== Sus scrofa ARHGAP31 – Rho GTPase activating protein 31 ==

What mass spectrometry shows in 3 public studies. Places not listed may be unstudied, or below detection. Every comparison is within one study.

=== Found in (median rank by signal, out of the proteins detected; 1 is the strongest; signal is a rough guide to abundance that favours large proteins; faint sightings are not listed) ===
  lung [#3400 of 6100 (1 study)]
  lung [#3200 of 4600 (1 study)]
  right atrium [#3600 of 5200 (1 study)]